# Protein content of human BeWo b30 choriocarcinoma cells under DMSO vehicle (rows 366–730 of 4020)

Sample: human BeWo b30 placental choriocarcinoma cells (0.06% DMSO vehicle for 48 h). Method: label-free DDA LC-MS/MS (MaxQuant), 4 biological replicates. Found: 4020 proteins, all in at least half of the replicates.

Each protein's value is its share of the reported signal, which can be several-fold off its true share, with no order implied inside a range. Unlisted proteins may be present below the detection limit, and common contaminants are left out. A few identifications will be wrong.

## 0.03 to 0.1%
ACLY (ATP-citrate synthase) [P53396]
ACO2 (Aconitate hydratase, mitochondrial) [Q99798]
ACP1 (Low molecular weight phosphotyrosine protein phosphatase) [P24666]
ADSS2 (Adenylosuccinate synthetase isozyme 2) [P30520]
AHCY (Adenosylhomocysteinase) [P23526]
AIMP1 (Aminoacyl tRNA synthase complex-interacting multifunctional protein 1) [Q12904]
AKR1A1 (Aldo-keto reductase family 1 member A1) [P14550]
ALDH7A1 (Alpha-aminoadipic semialdehyde dehydrogenase) [P49419]
ANP32E (Acidic leucine-rich nuclear phosphoprotein 32 family member E) [Q9BTT0]
ANXA6 (Annexin A6) [P08133]
APEX1 (DNA repair nuclease/redox regulator APEX1) [P27695]
ARF1 (ADP-ribosylation factor 1) [P84077]
ATP5F1D (ATP synthase F(1) complex subunit delta, mitochondrial) [P30049]
ATP6V1A (V-type proton ATPase catalytic subunit A) [P38606]
ATXN2L (Ataxin-2-like protein) [Q8WWM7]
BANF1 (Barrier-to-autointegration factor) [O75531]
BCAM (Basal cell adhesion molecule) [P50895]
BCCIP (BRCA2 and CDKN1A-interacting protein) [Q9P287]
BCLAF1 (Bcl-2-associated transcription factor 1) [Q9NYF8]
BIN1 (Myc box-dependent-interacting protein 1) [O00499]
BTF3 (Transcription factor BTF3) [P20290]
BTF3L4 (Transcription factor BTF3 homolog 4) [Q96K17]
CCDC124 (Coiled-coil domain-containing protein 124) [Q96CT7]
CDC37 (Hsp90 co-chaperone Cdc37) [Q16543]
CDC5L (Cell division cycle 5-like protein) [Q99459]
CDK1 (Cyclin-dependent kinase 1) [P06493]
CDV3 (Protein CDV3 homolog) [Q9UKY7]
CHMP4B (Charged multivesicular body protein 4b) [Q9H444]
CIRBP (Cold-inducible RNA-binding protein) [Q14011]
CLINT1 (Clathrin interactor 1) [Q14677]
CMPK1 (UMP-CMP kinase) [P30085]
COL6A3 (Collagen alpha-3(VI) chain) [P12111]
CRKL (Crk-like protein) [P46109]
CSE1L (Exportin-2) [P55060]
CSTF2 (Cleavage stimulation factor subunit 2) [P33240]
CYB5B (Cytochrome b5 type B) [O43169]
DAG1 (Dystroglycan 1) [Q14118]
DARS1 (Aspartate--tRNA ligase, cytoplasmic) [P14868]
DBNL (Drebrin-like protein) [Q9UJU6]
DDOST (Dolichyl-diphosphooligosaccharide--protein glycosyltransferase 48 kDa subunit) [P39656]
DDT (D-dopachrome decarboxylase) [P30046]
DDX1 (ATP-dependent RNA helicase DDX1) [Q92499]
DNAJA1 (DnaJ homolog subfamily A member 1) [P31689]
DNAJC8 (DnaJ homolog subfamily C member 8) [O75937]
DNAJC9 (DnaJ homolog subfamily C member 9) [Q8WXX5]
DYNC1H1 (Cytoplasmic dynein 1 heavy chain 1) [Q14204]
EDF1 (Endothelial differentiation-related factor 1) [O60869]
EEF1D (Elongation factor 1-delta) [P29692]
EIF5B (Eukaryotic translation initiation factor 5B) [O60841]
EPRS1 (Bifunctional glutamate/proline--tRNA ligase) [P07814]
ERP44 (Endoplasmic reticulum resident protein 44) [Q9BS26]
EWSR1 (RNA-binding protein EWS) [Q01844]
FUBP3 (Far upstream element-binding protein 3) [Q96I24]
GARS1 (Glycine--tRNA ligase) [P41250]
GDI2 (Rab GDP dissociation inhibitor beta) [P50395]
GLDC (Glycine dehydrogenase (decarboxylating), mitochondrial) [P23378]
GLRX3 (Glutaredoxin-3) [O76003]
GOT1 (Aspartate aminotransferase, cytoplasmic) [P17174]
GRB2 (Growth factor receptor-bound protein 2) [P62993]
GRSF1 (G-rich sequence factor 1) [Q12849]
H2AC20 (Histone H2A type 2-C) [Q16777]
H2AZ2 (Histone H2A.V) [Q71UI9]
HEBP2 (Heme-binding protein 2) [Q9Y5Z4]
HMGCS1 (Hydroxymethylglutaryl-CoA synthase, cytoplasmic) [Q01581]
HSPH1 (Heat shock protein 105 kDa) [Q92598]
IDH2 (Isocitrate dehydrogenase [NADP], mitochondrial) [P48735]
IGF2BP3 (Insulin-like growth factor 2 mRNA-binding protein 3) [O00425]
JPT1 (Jupiter microtubule associated homolog 1) [Q9UK76]
KIAA1217 (Sickle tail protein homolog) [Q5T5P2]
KIF5B (Kinesin-1 heavy chain) [P33176]
KPNA2 (Importin subunit alpha-1) [P52292]
LAMP2 (Lysosome-associated membrane glycoprotein 2) [P13473]
LIN28B (Protein lin-28 homolog B) [Q6ZN17]
LMNB2 (Lamin-B2) [Q03252]
MAPRE1 (Microtubule-associated protein RP/EB family member 1) [Q15691]
MARCKSL1 (MARCKS-related protein) [P49006]
MCM3 (DNA replication licensing factor MCM3) [P25205]
MDC1 (Mediator of DNA damage checkpoint protein 1) [Q14676]
MDH1 (Malate dehydrogenase, cytoplasmic) [P40925]
MT-CO2 (Cytochrome c oxidase subunit 2) [P00403]
MTPN (Myotrophin) [P58546]
MYCBP (c-Myc-binding protein) [Q99417]
NOLC1 (Nucleolar and coiled-body phosphoprotein 1) [Q14978]
NSFL1C (NSFL1 cofactor p47) [Q9UNZ2]
NSUN2 (RNA cytosine C(5)-methyltransferase NSUN2) [Q08J23]
NUDT5 (ADP-sugar pyrophosphatase) [Q9UKK9]
OLA1 (Obg-like ATPase 1) [Q9NTK5]
PABPN1 (Polyadenylate-binding protein 2) [Q86U42]
PAFAH1B2 (Platelet-activating factor acetylhydrolase IB subunit alpha2) [P68402]
PAK2 (Serine/threonine-protein kinase PAK 2) [Q13177]
PCBP2 (Poly(rC)-binding protein 2) [Q15366]
PDAP1 (28 kDa heat- and acid-stable phosphoprotein) [Q13442]
PDCD5 (Programmed cell death protein 5) [O14737]
PDCD6IP (Programmed cell death 6-interacting protein) [Q8WUM4]
PFDN2 (Prefoldin subunit 2) [Q9UHV9]
PFDN6 (Prefoldin subunit 6) [O15212]
PGRMC1 (Membrane-associated progesterone receptor component 1) [O00264]
PHGDH (D-3-phosphoglycerate dehydrogenase) [O43175]
PLEKHA6 (Pleckstrin homology domain-containing family A member 6) [Q9Y2H5]
PLIN3 (Perilipin-3) [O60664]
PNN (Pinin) [Q9H307]
PNP (Purine nucleoside phosphorylase) [P00491]
PPIB (Peptidyl-prolyl cis-trans isomerase B) [P23284]
PPP1R12A (Protein phosphatase 1 regulatory subunit 12A) [O14974]
PPP5C (Serine/threonine-protein phosphatase 5) [P53041]
PRDX3 (Thioredoxin-dependent peroxide reductase, mitochondrial) [P30048]
PRDX4 (Peroxiredoxin-4) [Q13162]
PRPF40A (Pre-mRNA-processing factor 40 homolog A) [O75400]
PSAT1 (Phosphoserine aminotransferase) [Q9Y617]
PSIP1 (PC4 and SFRS1-interacting protein) [O75475]
PSMC1 (26S proteasome regulatory subunit 4) [P62191]
PSMC4 (26S proteasome regulatory subunit 6B) [P43686]
PSMD11 (26S proteasome non-ATPase regulatory subunit 11) [O00231]
PSME1 (Proteasome activator complex subunit 1) [Q06323]
PSME3 (Proteasome activator complex subunit 3) [P61289]
PSPC1 (Paraspeckle component 1) [Q8WXF1]
PXN (Paxillin) [P49023]
RACK1 (Small ribosomal subunit protein RACK1) [P63244]
RBM3 (RNA-binding protein 3) [P98179]
RBM4 (RNA-binding protein 4) [Q9BWF3]
RNH1 (Ribonuclease inhibitor) [P13489]
RPL10A (Large ribosomal subunit protein uL1) [P62906]
RPL12 (Large ribosomal subunit protein uL11) [P30050]
RPL3 (Large ribosomal subunit protein uL3) [P39023]
RPL4 (Large ribosomal subunit protein uL4) [P36578]
RPL5 (Large ribosomal subunit protein uL18) [P46777]
RPL6 (Large ribosomal subunit protein eL6) [Q02878]
RPN1 (Dolichyl-diphosphooligosaccharide--protein glycosyltransferase subunit 1) [P04843]
RPS13 (Small ribosomal subunit protein uS15) [P62277]
RPS2 (Small ribosomal subunit protein uS5) [P15880]
RPS25 (Small ribosomal subunit protein eS25) [P62851]
RPS3 (Small ribosomal subunit protein uS3) [P23396]
RPS3A (Small ribosomal subunit protein eS1) [P61247]
RPS4X (Small ribosomal subunit protein eS4, X isoform) [P62701]
RTRAF (RNA transcription, translation and transport factor protein) [Q9Y224]
RUVBL1 (RuvB-like 1) [Q9Y265]
SARS1 (Serine--tRNA ligase, cytoplasmic) [P49591]
SART1 (U4/U6.U5 tri-snRNP-associated protein 1) [O43290]
SCP2 (Sterol carrier protein 2) [P22307]
SDHB (Succinate dehydrogenase [ubiquinone] iron-sulfur subunit, mitochondrial) [P21912]
SEPTIN2 (Septin-2) [Q15019]
SF3A3 (Splicing factor 3A subunit 3) [Q12874]
SF3B3 (Splicing factor 3B subunit 3) [Q15393]
SF3B4 (Splicing factor 3B subunit 4) [Q15427]
SH3GL1 (Endophilin-A2) [Q99961]
SHTN1 (Shootin-1) [A0MZ66]
SLC25A5 (ADP/ATP translocase 2) [P05141]
SNAP23 (Synaptosomal-associated protein 23) [O00161]
SND1 (Staphylococcal nuclease domain-containing protein 1) [Q7KZF4]
SNRNP70 (U1 small nuclear ribonucleoprotein 70 kDa) [P08621]
SNU13 (NHP2-like protein 1) [P55769]
SNX5 (Sorting nexin-5) [Q9Y5X3]
SRI (Sorcin) [P30626]
SRP9 (Signal recognition particle 9 kDa protein) [P49458]
STAT1 (Signal transducer and activator of transcription 1-alpha/beta) [P42224]
SYNPO (Synaptopodin) [Q8N3V7]
TMED10 (Transmembrane emp24 domain-containing protein 10) [P49755]
TMED9 (Transmembrane emp24 domain-containing protein 9) [Q9BVK6]
TMOD3 (Tropomodulin-3) [Q9NYL9]
U2AF2 (Splicing factor U2AF 65 kDa subunit) [P26368]
UBE2I [Y-FGCZCont00160]
UCHL3 (Ubiquitin carboxyl-terminal hydrolase isozyme L3) [P15374]
UFM1 (Ubiquitin-fold modifier 1) [P61960]
UGP2 (UTP--glucose-1-phosphate uridylyltransferase) [Q16851]
USP5 (Ubiquitin carboxyl-terminal hydrolase 5) [P45974]
VDAC2 (Non-selective voltage-gated ion channel VDAC2) [P45880]
XRCC5 (X-ray repair cross-complementing protein 5) [P13010]
YAP1 (Transcriptional coactivator YAP1) [P46937]
YWHAG (14-3-3 protein gamma) [P61981]
YWHAH (14-3-3 protein eta) [Q04917]

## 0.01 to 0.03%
ACTL6A (Actin-like protein 6A) [O96019]
ACTR3 (Actin-related protein 3) [P61158]
ADH5 (Alcohol dehydrogenase class-3) [P11766]
ADI1 (Acireductone dioxygenase) [Q9BV57]
AFDN (Afadin) [P55196]
AGFG1 (Arf-GAP domain and FG repeat-containing protein 1) [P52594]
AHSA1 (Activator of 90 kDa heat shock protein ATPase homolog 1) [O95433]
ANP32B (Acidic leucine-rich nuclear phosphoprotein 32 family member B) [Q92688]
ANXA8L1 (Annexin A8-like protein 1) [Q5VT79]
APRT (Adenine phosphoribosyltransferase) [P07741]
ARHGDIA (Rho GDP-dissociation inhibitor 1) [P52565]
ATIC (Bifunctional purine biosynthesis protein ATIC) [P31939]
BAG3 (BAG family molecular chaperone regulator 3) [O95817]
BOLA2 (BolA-like protein 2) [Q9H3K6]
CAND1 (Cullin-associated NEDD8-dissociated protein 1) [Q86VP6]
CAPZB (F-actin-capping protein subunit beta) [P47756]
CCDC47 (PAT complex subunit CCDC47) [Q96A33]
CHCHD3 (MICOS complex subunit MIC19) [Q9NX63]
CIAPIN1 (Anamorsin) [Q6FI81]
CKS1B (Cyclin-dependent kinases regulatory subunit 1) [P61024]
CLIC4 (Chloride intracellular channel protein 4) [Q9Y696]
CLTB (Clathrin light chain B) [P09497]
CS (Citrate synthase, mitochondrial) [O75390]
CSNK2B (Casein kinase II subunit beta) [P67870]
CTNNA2 (Catenin alpha-2) [P26232]
CTNNB1 (Catenin beta-1) [P35222]
CTSD [Y-FGCZCont00195]
CUTA (Protein CutA) [O60888]
CYB5A [Y-FGCZCont00151]
DCTN4 (Dynactin subunit 4) [Q9UJW0]
DDX21 (Nucleolar RNA helicase 2) [Q9NR30]
DDX46 (Probable ATP-dependent RNA helicase DDX46) [Q7L014]
DLD (Dihydrolipoyl dehydrogenase, mitochondrial) [P09622]
DLST (Dihydrolipoyllysine-residue succinyltransferase component of 2-oxoglutarate dehydrogenase complex, mitochondrial) [P36957]
DNAJA2 (DnaJ homolog subfamily A member 2) [O60884]
DNAJB11 (DnaJ homolog subfamily B member 11) [Q9UBS4]
DNMT1 (DNA (cytosine-5)-methyltransferase 1) [P26358]
DNTTIP2 (Deoxynucleotidyltransferase terminal-interacting protein 2) [Q5QJE6]
EBNA1BP2 (Probable rRNA-processing protein EBP2) [Q99848]
ECI1 (Enoyl-CoA delta isomerase 1, mitochondrial) [P42126]
EFTUD2 (116 kDa U5 small nuclear ribonucleoprotein component) [Q15029]
EIF2S2 (Eukaryotic translation initiation factor 2 subunit 2) [P20042]
EIF3B (Eukaryotic translation initiation factor 3 subunit B) [P55884]
EIF3D (Eukaryotic translation initiation factor 3 subunit D) [O15371]
EIF3J (Eukaryotic translation initiation factor 3 subunit J) [O75822]
EIF5 (Eukaryotic translation initiation factor 5) [P55010]
ELAVL1 (ELAV-like protein 1) [Q15717]
ELOC (Elongin-C) [Q15369]
EMD (Emerin) [P50402]
ENAH (Protein enabled homolog) [Q8N8S7]
ENSA (Alpha-endosulfine) [O43768]
EPS15 (Epidermal growth factor receptor substrate 15) [P42566]
ETFA (Electron transfer flavoprotein subunit alpha, mitochondrial) [P13804]
F11R (Junctional adhesion molecule A) [Q9Y624]
FEN1 (Flap endonuclease 1) [P39748]
FIP1L1 (Pre-mRNA 3'-end-processing factor FIP1) [Q6UN15]
FNBP1L (Formin-binding protein 1-like) [Q5T0N5]
GLOD4 (Glyoxalase domain-containing protein 4) [Q9HC38]
GLRX5 (Glutaredoxin-related protein 5, mitochondrial) [Q86SX6]
GM2A (Ganglioside GM2 activator) [P17900]
GMFB (Glia maturation factor beta) [P60983]
GNS (N-acetylglucosamine-6-sulfatase) [P15586]
GOLGA2 (Golgin subfamily A member 2) [Q08379]
GOLGA4 (Golgin subfamily A member 4) [Q13439]
GOLGB1 (Golgin subfamily B member 1) [Q14789]
H1-0 (Histone H1.0) [P07305]
HDGFL2 (Hepatoma-derived growth factor-related protein 2) [Q7Z4V5]
HEXB (Beta-hexosaminidase subunit beta) [P07686]
HMOX1 (Heme oxygenase 1) [P09601]
HPRT1 (Hypoxanthine-guanine phosphoribosyltransferase) [P00492]
HSBP1 (Heat shock factor-binding protein 1) [O75506]
IARS1 (Isoleucine--tRNA ligase, cytoplasmic) [P41252]
IK (Protein Red) [Q13123]
IMMT (MICOS complex subunit MIC60) [Q16891]
JUP (Junction plakoglobin) [P14923]
KARS1 (Lysine--tRNA ligase) [Q15046]
KLC1 (Kinesin light chain 1) [Q07866]
LAMTOR5 (Ragulator complex protein LAMTOR5) [O43504]
LARS1 (Leucine--tRNA ligase, cytoplasmic) [Q9P2J5]
LSM8 (U6 snRNA-associated Sm-like protein LSm8) [O95777]
M6PR (Cation-dependent mannose-6-phosphate receptor) [P20645]
MCFD2 (Multiple coagulation factor deficiency protein 2) [Q8NI22]
MCM4 (DNA replication licensing factor MCM4) [P33991]
MIA3 (Transport and Golgi organization protein 1 homolog) [Q5JRA6]
MPZL1 (Myelin protein zero-like protein 1) [O95297]
MRPL12 (Large ribosomal subunit protein bL12m) [P52815]
MTAP (S-methyl-5'-thioadenosine phosphorylase) [Q13126]
NAMPT (Nicotinamide phosphoribosyltransferase) [P43490]
NDUFA4 (Cytochrome c oxidase subunit NDUFA4) [O00483]
NDUFS6 (NADH dehydrogenase [ubiquinone] iron-sulfur protein 6, mitochondrial) [O75380]
NEDD8 [Y-FGCZCont00116]
NOMO1 (BOS complex subunit NOMO1) [Q15155]
NUCB2 (Nucleobindin-2) [P80303]
NUFIP2 (FMR1-interacting protein NUFIP2) [Q7Z417]
NUMA1 (Nuclear mitotic apparatus protein 1) [Q14980]
NUP153 (Nuclear pore complex protein Nup153) [P49790]
NUP50 (Nuclear pore complex protein Nup50) [Q9UKX7]
NUP62 (Nuclear pore glycoprotein p62) [P37198]
OCIAD1 (OCIA domain-containing protein 1) [Q9NX40]
OS9 (Protein OS-9) [Q13438]
OSTF1 (Osteoclast-stimulating factor 1) [Q92882]
OTUB1 (Ubiquitin thioesterase OTUB1) [Q96FW1]
P4HA1 (Prolyl 4-hydroxylase subunit alpha-1) [P13674]
PAFAH1B3 (Platelet-activating factor acetylhydrolase IB subunit alpha1) [Q15102]
PALLD (Palladin) [Q8WX93]
PAXX (Protein PAXX) [Q9BUH6]
PDCL3 (Phosducin-like protein 3) [Q9H2J4]
PFAS (Phosphoribosylformylglycinamidine synthase) [O15067]
PFKP (ATP-dependent 6-phosphofructokinase, platelet type) [Q01813]
PGLS (6-phosphogluconolactonase) [O95336]
PGM1 (Phosphoglucomutase-1) [P36871]
PIN1 (Peptidyl-prolyl cis-trans isomerase NIMA-interacting 1) [Q13526]
PIN4 (Peptidyl-prolyl cis-trans isomerase NIMA-interacting 4) [Q9Y237]
PPP1CB (Serine/threonine-protein phosphatase PP1-beta catalytic subunit) [P62140]
PSMA1 (Proteasome subunit alpha type-1) [P25786]
PSMA6 (Proteasome subunit alpha type-6) [P60900]
PSMB1 (Proteasome subunit beta type-1) [P20618]
PSMC2 (26S proteasome regulatory subunit 7) [P35998]
PSMD13 (26S proteasome non-ATPase regulatory subunit 13) [Q9UNM6]
PSMD2 (26S proteasome non-ATPase regulatory subunit 2) [Q13200]
PSMD7 (26S proteasome non-ATPase regulatory subunit 7) [P51665]
PSME2 (Proteasome activator complex subunit 2) [Q9UL46]
PTMS (Parathymosin) [P20962]
PYM1 (Partner of Y14 and mago) [Q9BRP8]
QARS1 (Glutamine--tRNA ligase) [P47897]
RAB7A (Ras-related protein Rab-7a) [P51149]
RBBP7 (Histone-binding protein RBBP7) [Q16576]
RBM39 (RNA-binding protein 39) [Q14498]
RHOA (Transforming protein RhoA) [P61586]
RNPEP (Aminopeptidase B) [Q9H4A4]
RNPS1 (RNA-binding protein with serine-rich domain 1) [Q15287]
RPL11 (Large ribosomal subunit protein uL5) [P62913]
RPL15 (Large ribosomal subunit protein eL15) [P61313]
RPL18 (Large ribosomal subunit protein eL18) [Q07020]
RPL22 (Large ribosomal subunit protein eL22) [P35268]
RPL23A (Large ribosomal subunit protein uL23) [P62750]
RPL31 (Large ribosomal subunit protein eL31) [P62899]
RPL7 (Large ribosomal subunit protein uL30) [P18124]
RPL7A (Large ribosomal subunit protein eL8) [P62424]
RPN2 (Dolichyl-diphosphooligosaccharide--protein glycosyltransferase subunit 2) [P04844]
RPS18 (Small ribosomal subunit protein uS13) [P62269]
RPS20 (Small ribosomal subunit protein uS10) [P60866]
RPS6 (Small ribosomal subunit protein eS6) [P62753]
RPS8 (Small ribosomal subunit protein eS8) [P62241]
RPS9 (Small ribosomal subunit protein uS4) [P46781]
S100A13 (Protein S100-A13) [Q99584]
SAP18 (Histone deacetylase complex subunit SAP18) [O00422]
SEC13 (Protein SEC13 homolog) [P55735]
SEPHS1 (Selenide, water dikinase 1) [P49903]
SEPTIN9 (Septin-9) [Q9UHD8]
SERPINH1 (Serpin H1) [P50454]
SF3B1 (Splicing factor 3B subunit 1) [O75533]
SGTA (Small glutamine-rich tetratricopeptide repeat-containing protein alpha) [O43765]
SHMT2 (Serine hydroxymethyltransferase, mitochondrial) [P34897]
SLC16A1 (Monocarboxylate transporter 1) [P53985]
SMARCC1 (SWI/SNF complex subunit SMARCC1) [Q92922]
SNRNP200 (U5 small nuclear ribonucleoprotein 200 kDa helicase) [O75643]
SNRPA1 (U2 small nuclear ribonucleoprotein A') [P09661]
SNRPC (U1 small nuclear ribonucleoprotein C) [P09234]
SON (Protein SON) [P18583]
SRRM1 (Serine/arginine repetitive matrix protein 1) [Q8IYB3]
SRRT (Serrate RNA effector molecule homolog) [Q9BXP5]
SRSF5 (Serine/arginine-rich splicing factor 5) [Q13243]
SSR4 (Translocon-associated protein subunit delta) [P51571]
STAU1 (Double-stranded RNA-binding protein Staufen homolog 1) [O95793]
STK26 (Serine/threonine-protein kinase 26) [Q9P289]
STOML2 (Stomatin-like protein 2, mitochondrial) [Q9UJZ1]
SUGT1 (Protein SGT1 homolog) [Q9Y2Z0]
TAF15 (TATA-binding protein-associated factor 2N) [Q92804]
TAGLN (Transgelin) [Q01995]
TARS1 (Threonine--tRNA ligase 1, cytoplasmic) [P26639]
TCERG1 (Transcription elongation regulator 1) [O14776]
TFAM (Transcription factor A, mitochondrial) [Q00059]
TJP2 (Tight junction protein 2) [Q9UDY2]
TOMM34 (Mitochondrial import receptor subunit TOM34) [Q15785]
TOP2A (DNA topoisomerase 2-alpha) [P11388]
TOR1AIP1 (Torsin-1A-interacting protein 1) [Q5JTV8]
TPD52 (Tumor protein D52) [P55327]
TRAP1 (Heat shock protein 75 kDa, mitochondrial) [Q12931]
TRMT112 (Multifunctional methyltransferase subunit TRM112-like protein) [Q9UI30]
TXNDC12 (Thioredoxin domain-containing protein 12) [O95881]
TXNDC17 (Thioredoxin domain-containing protein 17) [Q9BRA2]
UBE2V1 (Ubiquitin-conjugating enzyme E2 variant 1) [Q13404]
UGGT1 (UDP-glucose:glycoprotein glucosyltransferase 1) [Q9NYU2]
UQCRC1 (Cytochrome b-c1 complex subunit 1, mitochondrial) [P31930]
USP14 (Ubiquitin carboxyl-terminal hydrolase 14) [P54578]
VAPB (Vesicle-associated membrane protein-associated protein B/C) [O95292]
VARS1 (Valine--tRNA ligase) [P26640]
WARS1 (Tryptophan--tRNA ligase, cytoplasmic) [P23381]
WDR1 (WD repeat-containing protein 1) [O75083]
YARS1 (Tyrosine--tRNA ligase, cytoplasmic) [P54577]
ZC3H15 (Zinc finger CCCH domain-containing protein 15) [Q8WU90]
ZNF207 (BUB3-interacting and GLEBS motif-containing protein ZNF207) [O43670]
ZNF326 (DBIRD complex subunit ZNF326) [Q5BKZ1]
ZPR1 (Zinc finger protein ZPR1) [O75312]